== fmt Methionyl-tRNA formyltransferase in Helicobacter pylori ==

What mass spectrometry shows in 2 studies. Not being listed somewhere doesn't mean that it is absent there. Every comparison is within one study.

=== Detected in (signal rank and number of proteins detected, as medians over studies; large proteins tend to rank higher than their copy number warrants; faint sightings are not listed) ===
- cultured cells — #730 of 1900 (2 studies, 660 to 800)

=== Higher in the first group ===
- trypsin shaving vs no trypsin, 10 min, unfixed cells, in shaving supernatant of live Helicobacter pylori strain J99 cells: 1.5-fold (n=4)

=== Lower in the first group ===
- luteolin (32 ug/ml, 24 h) vs DMSO, in Helicobacter pylori ATCC 43504 cultures: 1.6-fold (n=3)